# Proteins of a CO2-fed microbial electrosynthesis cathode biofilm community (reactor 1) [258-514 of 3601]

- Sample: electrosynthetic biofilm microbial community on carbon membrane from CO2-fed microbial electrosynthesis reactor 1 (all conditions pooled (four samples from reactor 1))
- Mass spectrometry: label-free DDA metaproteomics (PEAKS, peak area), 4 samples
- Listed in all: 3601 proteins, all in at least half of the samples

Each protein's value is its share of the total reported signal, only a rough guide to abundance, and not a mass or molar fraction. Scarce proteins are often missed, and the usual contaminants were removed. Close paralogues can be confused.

AGIHAKBB_30282 (Outer membrane protein 40): 0.055%; AGIHAKBB_54782 (Oligopeptide-binding protein OppA): 0.054%; AGIHAKBB_06243 (Desulfoferrodoxin): 0.054%; AGIHAKBB_05030 (Catalase-peroxidase): 0.054%; AGIHAKBB_69060 (NADP-reducing hydrogenase subunit HndC): 0.054%; AGIHAKBB_66086 (hypothetical protein): 0.053%; AGIHAKBB_23778 (Nitric oxide reductase): 0.053%; AGIHAKBB_67837 (D-3-phosphoglycerate dehydrogenase): 0.053%; AGIHAKBB_04784 (ATP synthase subunit alpha): 0.053%; AGIHAKBB_66085 (hypothetical protein): 0.053%; AGIHAKBB_53501 (Acetyl-CoA acetyltransferase): 0.053%; AGIHAKBB_67696 (Glutamine-binding periplasmic protein): 0.053%; AGIHAKBB_70021 (Aromatic-amino-acid aminotransferase): 0.052%; AGIHAKBB_93898 (Membrane lipoprotein TmpC): 0.052%; AGIHAKBB_00291 (hypothetical protein): 0.052%; AGIHAKBB_65597 (Histidine biosynthesis bifunctional protein HisIE): 0.052%; AGIHAKBB_00352 (hypothetical protein): 0.052%; AGIHAKBB_69165 (Uptake hydrogenase small subunit): 0.052%; AGIHAKBB_28516 (V-type ATP synthase alpha chain): 0.051%; AGIHAKBB_88457 (SusD-like protein): 0.051%; AGIHAKBB_69017 (Bifunctional homocysteine S-methyltransferase/5 10-methylenetetrahydrofolate reductase): 0.051%; AGIHAKBB_04452 (Rubrerythrin-1): 0.051%; AGIHAKBB_68710 (Alkyl hydroperoxide reductase E): 0.051%.
AGIHAKBB_24105 (hypothetical protein): 0.05%; AGIHAKBB_102142 (putative FAD-linked oxidoreductase): 0.05%; AGIHAKBB_23807 (hypothetical protein): 0.05%; AGIHAKBB_64680 (Glycerol dehydrogenase): 0.05%; AGIHAKBB_37503 (Formylaminopyrimidine-binding protein): 0.05%; AGIHAKBB_17309 (Pyruvate kinase): 0.05%; AGIHAKBB_68142 (Branched-chain-amino-acid aminotransferase 2): 0.049%; AGIHAKBB_65591 (Histidinol dehydrogenase): 0.049%; AGIHAKBB_65577 (hypothetical protein): 0.048%; AGIHAKBB_69149 (2-iminobutanoate/2-iminopropanoate deaminase): 0.047%; AGIHAKBB_68980 (ATP-dependent Clp protease proteolytic subunit): 0.047%; AGIHAKBB_102886 (hypothetical protein): 0.047%; AGIHAKBB_64800 (Carbon monoxide dehydrogenase/acetyl-CoA synthase subunit alpha): 0.047%; AGIHAKBB_19537 (D-erythrulose-4-phosphate isomerase): 0.046%; AGIHAKBB_112311 (Desulfoferrodoxin): 0.046%; AGIHAKBB_01937 (Fumarate reductase flavoprotein subunit): 0.046%; AGIHAKBB_115820 (hypothetical protein): 0.046%; AGIHAKBB_66084 (2-methoxy-6-polyprenyl-1 4-benzoquinol methylase mitochondrial): 0.046%; AGIHAKBB_79263 (Choline trimethylamine-lyase): 0.045%; AGIHAKBB_19615 (hypothetical protein): 0.045%; AGIHAKBB_23232 (Periplasmic): 0.045%; AGIHAKBB_03581 (Alanine dehydrogenase 2): 0.045%; AGIHAKBB_63506 (hypothetical protein): 0.044%.
AGIHAKBB_04530 (Nickel-binding periplasmic protein): 0.044%; AGIHAKBB_65476 (hypothetical protein): 0.044%; AGIHAKBB_67428 (Peptidase T): 0.044%; AGIHAKBB_19922 (Fructose-bisphosphate aldolase): 0.044%; AGIHAKBB_89500 (Outer membrane protein 40): 0.043%; AGIHAKBB_05385 (Histidinol dehydrogenase): 0.043%; AGIHAKBB_51743 (hypothetical protein): 0.043%; AGIHAKBB_37702 (Protein QmcA): 0.043%; AGIHAKBB_69087 (Proton-translocating ferredoxin:NAD(+) oxidoreductase complex subunit C): 0.043%; AGIHAKBB_67883 (Transaldolase): 0.043%; AGIHAKBB_04364 (Fe(2+) transporter FeoB): 0.042%; AGIHAKBB_90908 (hypothetical protein): 0.042%; AGIHAKBB_67293 (Phosphoserine aminotransferase): 0.042%; AGIHAKBB_31125 (5-methyltetrahydrofolate:corrinoid/iron-sulfur protein co-methyltransferase): 0.042%; AGIHAKBB_19972 (hypothetical protein): 0.042%; AGIHAKBB_28245 (hypothetical protein): 0.042%; AGIHAKBB_114398 (hypothetical protein): 0.042%; AGIHAKBB_22124 (TonB-dependent receptor P3): 0.042%; AGIHAKBB_83744 (PII-type proteinase): 0.041%; AGIHAKBB_64657 (hypothetical protein): 0.041%; AGIHAKBB_79613 (hypothetical protein): 0.041%; AGIHAKBB_63089 (hypothetical protein): 0.041%; AGIHAKBB_23801 (Desulfoferrodoxin): 0.041%.
AGIHAKBB_69020 (NADP-reducing hydrogenase subunit HndD): 0.04%; AGIHAKBB_48232 (Outer membrane protein 40): 0.04%; AGIHAKBB_69035 (Iron hydrogenase 1): 0.04%; AGIHAKBB_63185 (hypothetical protein): 0.04%; AGIHAKBB_06318 (60 kDa chaperonin): 0.04%; AGIHAKBB_67001 (hypothetical protein): 0.039%; AGIHAKBB_63507 (hypothetical protein): 0.039%; AGIHAKBB_65685 (PTS system glucitol/sorbitol-specific EIIB component): 0.039%; AGIHAKBB_63106 (hypothetical protein): 0.039%; AGIHAKBB_69088 (Proton-translocating ferredoxin:NAD(+) oxidoreductase complex subunit D): 0.039%; AGIHAKBB_65444 (Elongation factor G): 0.039%; AGIHAKBB_116579 (hypothetical protein): 0.039%; AGIHAKBB_12562 (hypothetical protein): 0.039%; AGIHAKBB_04990 (Citrate lyase alpha chain): 0.038%; AGIHAKBB_69417 (Elongation factor Ts): 0.038%; AGIHAKBB_17741 (TonB-dependent receptor P3): 0.038%; AGIHAKBB_24041 (O-acetylserine sulfhydrylase): 0.038%; AGIHAKBB_14880 (5-aminovalerate aminotransferase DavT): 0.038%; AGIHAKBB_16246 (Periplasmic oligopeptide-binding protein): 0.038%; AGIHAKBB_19887 (Phosphoserine aminotransferase): 0.038%; AGIHAKBB_37217 (Na(+)-translocating ferredoxin:NAD(+) oxidoreductase complex subunit B): 0.037%; AGIHAKBB_05307 (Bacterioferritin): 0.037%; AGIHAKBB_81737 (C5a peptidase): 0.037%.
AGIHAKBB_68979 (Trigger factor): 0.037%; AGIHAKBB_05379 (D-methionine-binding lipoprotein MetQ): 0.037%; AGIHAKBB_64966 (Acyl-CoA dehydrogenase short-chain specific): 0.036%; AGIHAKBB_05354 (hypothetical protein): 0.036%; AGIHAKBB_99596 (Periplasmic oligopeptide-binding protein): 0.036%; AGIHAKBB_23808 (hypothetical protein): 0.036%; AGIHAKBB_64492 (Cell division protein SepF): 0.036%; AGIHAKBB_116060 (Citrate lyase subunit beta): 0.036%; AGIHAKBB_23275 (hypothetical protein): 0.036%; AGIHAKBB_19833 (Triosephosphate isomerase): 0.036%; AGIHAKBB_05402 (L-lactate permease): 0.036%; AGIHAKBB_75674 (hypothetical protein): 0.036%; AGIHAKBB_69668 (Protein translocase subunit SecDF): 0.036%; AGIHAKBB_23267 (Formyltransferase/hydrolase complex subunit D): 0.036%; AGIHAKBB_62974 (putative protein): 0.036%; AGIHAKBB_33683 (hypothetical protein): 0.035%; AGIHAKBB_23896 (Proteasome subunit alpha): 0.035%; AGIHAKBB_04443 (FMN reductase): 0.035%; AGIHAKBB_04989 (Citrate lyase subunit beta): 0.035%; AGIHAKBB_65388 (Apulose-4-phosphate transketolase subunit B): 0.035%; AGIHAKBB_69059 (NADP-reducing hydrogenase subunit HndB): 0.035%; AGIHAKBB_35070 (D-proline reductase subunit gamma): 0.034%; AGIHAKBB_24134 (hypothetical protein): 0.034%.
AGIHAKBB_62273 (Outer membrane protein 40): 0.034%; AGIHAKBB_04459 (Oligopeptide-binding protein AppA): 0.034%; AGIHAKBB_43483 (Aspartate aminotransferase): 0.034%; AGIHAKBB_17325 (L-2-hydroxyglutarate dehydrogenase): 0.034%; AGIHAKBB_103227 (Minor fimbrium subunit Mfa1): 0.033%; AGIHAKBB_28246 (Methylcorrinoid:tetrahydrofolate methyltransferase): 0.033%; AGIHAKBB_20025 (hypothetical protein): 0.033%; AGIHAKBB_17611 (10 kDa chaperonin): 0.033%; AGIHAKBB_06499 ((R)-phenyllactyl-CoA dehydratase beta subunit): 0.032%; AGIHAKBB_69074 (Methylmalonyl-CoA mutase): 0.032%; AGIHAKBB_42072 (hypothetical protein): 0.032%; AGIHAKBB_88684 (Outer membrane protein 40): 0.032%; AGIHAKBB_63150 (Nickel-binding periplasmic protein): 0.032%; AGIHAKBB_69329 (Acetate kinase): 0.032%; AGIHAKBB_65592 (Histidinol-phosphate aminotransferase): 0.032%; AGIHAKBB_63097 (Na(+)-translocating ferredoxin:NAD(+) oxidoreductase complex subunit G): 0.032%; AGIHAKBB_81736 (hypothetical protein): 0.031%; AGIHAKBB_69686 (Cysteine desulfurase IscS): 0.031%; AGIHAKBB_28266 (hypothetical protein): 0.031%; AGIHAKBB_63205 (Cell division protein FtsZ): 0.031%; AGIHAKBB_17426 (hypothetical protein): 0.031%; AGIHAKBB_23998 (Putative aminopeptidase YsdC): 0.031%; AGIHAKBB_35025 (Ketol-acid reductoisomerase (NADP(+))): 0.03%.
AGIHAKBB_34870 (hypothetical protein): 0.03%; AGIHAKBB_28230 (hypothetical protein): 0.03%; AGIHAKBB_119240 (10 kDa chaperonin): 0.03%; AGIHAKBB_28240 (hypothetical protein): 0.03%; AGIHAKBB_69812 (hypothetical protein): 0.03%; AGIHAKBB_37681 (hypothetical protein): 0.03%; AGIHAKBB_37941 (hypothetical protein): 0.03%; AGIHAKBB_00163 (hypothetical protein): 0.03%; AGIHAKBB_16028 (Aldehyde-alcohol dehydrogenase): 0.03%; AGIHAKBB_68246 (hypothetical protein): 0.03%; AGIHAKBB_90280 (hypothetical protein): 0.029%; AGIHAKBB_64994 (Putative septation protein SpoVG): 0.029%; AGIHAKBB_64356 (Ribulokinase): 0.029%; AGIHAKBB_65354 (hypothetical protein): 0.029%; AGIHAKBB_93190 (Acetyl-CoA acetyltransferase): 0.028%; AGIHAKBB_76862 (Periplasmic oligopeptide-binding protein): 0.028%; AGIHAKBB_16129 (Multiple sugar-binding periplasmic receptor ChvE): 0.028%; AGIHAKBB_69362 (Protein LemA): 0.028%; AGIHAKBB_67406 (2-amino-4-deoxychorismate dehydrogenase): 0.028%; AGIHAKBB_14287 (NAD-specific glutamate dehydrogenase): 0.028%; AGIHAKBB_28149 (Formyltransferase/hydrolase complex Fhc subunit A): 0.028%; AGIHAKBB_31126 (Carbon monoxide dehydrogenase/acetyl-CoA synthase subunit alpha): 0.028%; AGIHAKBB_113695 (Nitric oxide reductase): 0.028%.
AGIHAKBB_70639 (Glyceraldehyde-3-phosphate dehydrogenase A): 0.028%; AGIHAKBB_04819 (hypothetical protein): 0.028%; AGIHAKBB_06200 (Glyceraldehyde-3-phosphate dehydrogenase 1): 0.027%; AGIHAKBB_102499 (hypothetical protein): 0.027%; AGIHAKBB_06036 (Elongation factor Tu): 0.027%; AGIHAKBB_69614 (Acyl-CoA dehydrogenase): 0.027%; AGIHAKBB_113401 (L-cystine-binding protein FliY): 0.027%; AGIHAKBB_54346 (ATP synthase subunit alpha): 0.027%; AGIHAKBB_99044 (hypothetical protein): 0.027%; AGIHAKBB_67234 (hypothetical protein): 0.027%; AGIHAKBB_16205 (hypothetical protein): 0.026%; AGIHAKBB_05046 (hypothetical protein): 0.026%; AGIHAKBB_111363 (Peptidoglycan-associated lipoprotein): 0.026%; AGIHAKBB_35481 (Putative nickel-responsive regulator): 0.026%; AGIHAKBB_65568 (Maritimacin): 0.026%; AGIHAKBB_06298 (Peptide transporter CstA): 0.026%; AGIHAKBB_63615 (6 7-dimethyl-8-ribityllumazine synthase): 0.026%; AGIHAKBB_68931 (Pyruvate:ferredoxin oxidoreductase): 0.025%; AGIHAKBB_54282 (hypothetical protein): 0.025%; AGIHAKBB_54273 (hypothetical protein): 0.025%; AGIHAKBB_54344 (ATP synthase subunit beta): 0.025%; AGIHAKBB_68389 (NADP-reducing hydrogenase subunit HndD): 0.025%; AGIHAKBB_97553 (Putative ABC transporter periplasmic binding protein): 0.025%.
AGIHAKBB_113410 (putative fused nickel transport protein LarMN): 0.025%; AGIHAKBB_39662 (Thiol-disulfide oxidoreductase ResA): 0.025%; AGIHAKBB_64898 (hypothetical protein): 0.025%; AGIHAKBB_116464 (hypothetical protein): 0.025%; AGIHAKBB_46566 (hypothetical protein): 0.025%; AGIHAKBB_67176 (Delta-aminolevulinic acid dehydratase): 0.025%; AGIHAKBB_35068 (D-proline reductase proprotein PrdA): 0.024%; AGIHAKBB_28150 (Formyltransferase/hydrolase complex Fhc subunit C): 0.024%; AGIHAKBB_04809 (hypothetical protein): 0.024%; AGIHAKBB_68341 (Vitamin B12 transporter BtuB): 0.024%; AGIHAKBB_19969 (Phosphoenolpyruvate-protein phosphotransferase): 0.024%; AGIHAKBB_28186 (hypothetical protein): 0.024%; AGIHAKBB_66891 (hypothetical protein): 0.024%; AGIHAKBB_64239 (Glucose-6-phosphate isomerase B): 0.023%; AGIHAKBB_65364 (Diol dehydratase-reactivating factor alpha subunit): 0.023%; AGIHAKBB_28139 (Nitrite transporter NirC): 0.023%; AGIHAKBB_119076 (hypothetical protein): 0.023%; AGIHAKBB_84840 (hypothetical protein): 0.023%; AGIHAKBB_06310 (Dihydroorotate dehydrogenase B (NAD(+)) electron transfer subunit): 0.023%; AGIHAKBB_64338 (Cold shock-like protein CspLA): 0.023%; AGIHAKBB_67762 (Lactate racemase): 0.023%; AGIHAKBB_108696 (hypothetical protein): 0.022%; AGIHAKBB_65935 (hypothetical protein): 0.022%.
AGIHAKBB_37679 (Propanediol dehydratase medium subunit): 0.022%; AGIHAKBB_28514 (V-type ATP synthase subunit C): 0.022%; AGIHAKBB_06274 (Bifunctional protein FolD protein): 0.022%; AGIHAKBB_48698 (Reverse rubrerythrin-1): 0.022%; AGIHAKBB_23628 (hypothetical protein): 0.022%; AGIHAKBB_117581 (Adenylylsulfate reductase subunit alpha): 0.022%; AGIHAKBB_29243 (hypothetical protein): 0.022%; AGIHAKBB_69669 (Protein translocase subunit SecF): 0.022%; AGIHAKBB_28313 (hypothetical protein): 0.022%; AGIHAKBB_67547 (Adenylosuccinate synthetase): 0.022%; AGIHAKBB_65589 (ATP phosphoribosyltransferase regulatory subunit): 0.022%; AGIHAKBB_17463 (Phosphoribosylaminoimidazole-succinocarboxamide synthase): 0.022%; AGIHAKBB_19861 (hypothetical protein): 0.022%; AGIHAKBB_40200 (hypothetical protein): 0.022%; AGIHAKBB_06283 (Glycine cleavage system H protein): 0.022%; AGIHAKBB_68728 (putative histidine-binding protein): 0.022%; AGIHAKBB_66900 (Methyl-accepting chemotaxis protein McpB): 0.022%; AGIHAKBB_69014 (tRNA 5-methylaminomethyl-2-thiouridine biosynthesis bifunctional protein MnmC): 0.021%; AGIHAKBB_81337 (hypothetical protein): 0.021%; AGIHAKBB_11684 (hypothetical protein): 0.021%; AGIHAKBB_36063 (Acyl carrier protein): 0.021%; AGIHAKBB_17326 (Ferredoxin--NADP reductase): 0.021%; AGIHAKBB_65595 (1-(5-phosphoribosyl)-5-[(5-phosphoribosylamino)methylideneamino] imidazole-4-carboxamide isomerase): 0.021%.
AGIHAKBB_20026 (hypothetical protein): 0.021%; AGIHAKBB_63388 (hypothetical protein): 0.021%; AGIHAKBB_44446 (Outer membrane protein 40): 0.021%; AGIHAKBB_41363 (TonB-dependent receptor SusC): 0.021%; AGIHAKBB_67522 (Flavodoxin): 0.021%; AGIHAKBB_68091 (Elongation factor Tu): 0.021%; AGIHAKBB_23212 (Cadmium-transporting ATPase): 0.021%; AGIHAKBB_04960 (hypothetical protein): 0.021%; AGIHAKBB_75035 (hypothetical protein): 0.021%; AGIHAKBB_68140 (Argininosuccinate synthase): 0.02%; AGIHAKBB_40592 (Tol-Pal system protein TolQ): 0.02%; AGIHAKBB_63219 (4-hydroxy-3-methylbut-2-enyl diphosphate reductase): 0.02%; AGIHAKBB_67807 (Chemotaxis protein CheW): 0.02%; AGIHAKBB_70053 (hypothetical protein): 0.02%; AGIHAKBB_23798 (hypothetical protein): 0.02%; AGIHAKBB_69439 (Polyribonucleotide nucleotidyltransferase): 0.02%; AGIHAKBB_19906 (S-methyl-5'-thioadenosine phosphorylase): 0.02%; AGIHAKBB_64828 (O-acetylserine sulfhydrylase): 0.02%; AGIHAKBB_67388 (hypothetical protein): 0.02%; AGIHAKBB_68958 (Beta-barrel assembly-enhancing protease): 0.02%; AGIHAKBB_64231 (Kynurenine formamidase): 0.02%; AGIHAKBB_67814 (Ribose-phosphate pyrophosphokinase): 0.02%; AGIHAKBB_69090 (Ion-translocating oxidoreductase complex subunit E): 0.02%.
AGIHAKBB_19971 (hypothetical protein): 0.02%; AGIHAKBB_49020 (putative pyridine nucleotide-disulfide oxidoreductase RclA): 0.02%; AGIHAKBB_17268 (Xylulose kinase): 0.019%; AGIHAKBB_62940 (Lactoylglutathione lyase): 0.019%.